## Kit ligand (KITLG), Homo sapiens [P21583]

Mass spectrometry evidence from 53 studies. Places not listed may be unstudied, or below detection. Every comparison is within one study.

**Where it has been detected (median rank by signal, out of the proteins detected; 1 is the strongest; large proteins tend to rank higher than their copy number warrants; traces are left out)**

• MD55A3 cells  rank 580 of 7700 (1 study)
• HCT116 cells  rank 3000 of 6000 (19 studies, middle half 2200 to 3200)
• HCC1937 cells  rank 2600 of 4100 (1 study)
• HT-29 cells  rank 4000 of 8300 (2 studies, 2100 to 5800)
• Huh7 cells  rank 4100 of 8500 (2 studies, 2900 to 5200)
• iPSC-derived neurons  rank 4000 of 6600 (1 study)
• KM12SM cells  rank 4200 of 6700 (1 study)
• MCF10A cells  rank 4200 of 6300 (1 study)
• MCF-7 cells  rank 4200 of 6100 (2 studies, 2900 to 5600)
• A375 cells  rank 6100 of 9000 (1 study)
• PC-3 cells  rank 6300 of 9000 (1 study)
• iPSC-derived cardiomyocytes  rank 7500 of 11000 (1 study)

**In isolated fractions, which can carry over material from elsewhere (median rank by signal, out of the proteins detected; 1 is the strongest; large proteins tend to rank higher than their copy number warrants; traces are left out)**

• kidney organoids, cell surface  rank 47 of 350 (1 study)
• N/TERT keratinocytes, cell surface  rank 300 of 2800 (1 study)
• HaCaT cells, cell surface  rank 190 of 1100 (1 study)
• HCT116 cells, membranes  rank 440 of 3800 (1 study)
• HCT116 cells, culture medium  rank 390 of 2400 (2 studies, 320 to 470)
• SW480 cells, culture medium  rank 760 of 5100 (1 study)
• LS1034 cells, culture medium  rank 860 of 5700 (1 study)
• KM12L4a cells, culture medium  rank 680 of 2700 (1 study)

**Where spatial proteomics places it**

• plasma membrane  HCC827 cells, NCI-H322 cells

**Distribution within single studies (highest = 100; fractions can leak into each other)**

• esophagus cancer cell lines 100, upper aerodigestive tract cancer cell lines 76, central nervous system cancer cell lines 70, breast cancer cell lines 64, down to thyroid cancer cells 26
• SK-BR-3 cells 100, HCC1937 cells 49, HCC1954 cells 40, LCC2 cells 35, down to HCC1569 cells 14
• CAL-51 cells 100, HCC1419 cells 72, MCF7 cells 65, T47D cells 58, down to SUM149PT cells 26
• HCC1937 cells 100, MDA-MB-468 cells 48, MDA-MB-453 cells 38, MDA-MB-231 cells 37, down to SUM185PE cells 28

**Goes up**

• YRDC knockdown vs control knockdown, both in high threonine medium, in human GSC456 glioblastoma stem cells: 1.6-fold (n=4)
• CB039 (24 h) vs DMSO, in human HCT-116 colon cancer cells: 2.2-fold (n=4)
• CB093 (24 h) vs DMSO, in human HCT-116 colon cancer cells: 1.8-fold (n=4)
• indisulam (24 h) vs DMSO, in human HCT116 cells: 2-fold (n=6)
• chronic heat stress 39 °C for 1 day vs 37 °C, wild type, in human HEK293T cells: 1.6-fold (n=3)
• chronic heat stress 39 °C for 4 days vs 37 °C, Hsp90α knockout, in human HEK293T cells: 1.9-fold (n=3)
• chronic heat stress 39 °C for 4 days vs 37 °C, Hsp90β knockout, in human HEK293T cells: 1.9-fold (n=3)
• Inflachromene (5 days) vs untreated, in proliferative early-passage human IMR90 lung fibroblasts: 4.8-fold (n=3)
• DMAG-17 (3 days) vs untreated, in proliferative early-passage human IMR90 lung fibroblasts: 1.6-fold (n=3)
• 8 uM Bortezomib (4 h) vs untreated, proliferative cells, in human IMR90 lung fibroblasts: 1.8-fold (n=4)
• long-term estrogen-deprived (LTED) cells in their own estrogen-free medium vs parental cells in normal medium, in human MCF7 breast cancer cells: 3.4-fold (n=3)
• tamoxifen-resistant (TAMR) cells with 4-hydroxytamoxifen vs parental cells in normal medium, in human MCF7 breast cancer cells: 1.6-fold (n=3)

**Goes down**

• covalent PIN1 inhibitor CL41 vs DMSO, in cultured human cells: 2.3-fold (n=2)
• covalent PIN1 inhibitor CL71 vs DMSO, in cultured human cells: 1.8-fold (n=2)
• covalent PIN1 inhibitor CL74 vs DMSO, in cultured human cells: 1.3-fold (n=2)
• BRG1 knockout after 8 months vs early time point, in human HCT116 colorectal cancer cells: 2.5-fold (n=2)
• auranofin vs untreated control, in human HCT116 colorectal carcinoma cells: 2.3-fold (n=3)
• auxin-induced UPF1 depletion (18 h) vs DMSO, in human HCT116 cells with auxin-inducible degron-tagged UPF1: 1.8-fold (n=5)
• auxin-induced UPF1 depletion (24 h) vs DMSO, in human HCT116 cells with auxin-inducible degron-tagged UPF1: 3-fold (n=4)
• MG132 vs DMSO in complete medium, in human HEK293T cells: 2.1-fold (n=4)
• PHD2 and GSTP1 double knockout vs control, in human HT29 colorectal cancer cells: 2.1-fold (n=3)
• replicative senescence vs proliferative, both treated with 8 uM Bortezomib for 4 h, in human IMR90 lung fibroblasts: 1.6-fold (n=4)
• large cell neuroendocrine carcinoma vs adenocarcinoma, in early-stage non-small cell lung cancer tumours: 1.6-fold (n=10)
• STARD7 shRNA knockdown vs control shRNA, in human MCF7 breast cancer cells: 2.1-fold (n=3)

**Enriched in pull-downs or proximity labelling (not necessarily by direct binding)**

• StcE E447D pull-down vs unenriched lysate, in StcE E447D mucin pull-downs from human Capan-2 pancreatic cancer cell lysate vs human Capan-2 pancreatic cancer cell lysate: 330-fold (n=3)
• StcE E447D pull-down vs unenriched lysate, in StcE E447D mucin pull-downs from human SK-BR-3 breast cancer cell lysate vs human SK-BR-3 breast cancer cell lysate: 1300-fold (n=3)

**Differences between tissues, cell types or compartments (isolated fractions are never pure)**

• HCT116 vs HCT15 cells, both with BSA vehicle, in Homo sapiens: 9.5-fold higher (n=6)